# Lipoprotein (BT_p548222) in Bacteroides thetaiotaomicron [Q8ABX6]

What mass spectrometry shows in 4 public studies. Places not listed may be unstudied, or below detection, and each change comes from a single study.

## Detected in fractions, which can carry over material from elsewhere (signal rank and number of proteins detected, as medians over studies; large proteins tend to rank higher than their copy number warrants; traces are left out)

  cultured cells, outer membrane vesicles | rank 58 of 760 (1 study)
  cultured cells, membranes | rank 580 of 3200 (1 study)

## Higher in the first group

  co-culture with Agathobacter rectalis vs mono-culture, in Bacteroides thetaiotaomicron grown anaerobically in mGAM medium: 1.6× (n=4)

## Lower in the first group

  ppGpp0 in rokA deletion vs rokA deletion alone, in whole cells of Bacteroides thetaiotaomicron VPI-5482: 1.5× (n=5)
  rokA deletion in ppGpp0 background vs ppGpp0 alone, in whole cells of Bacteroides thetaiotaomicron VPI-5482: 2.2× (n=6)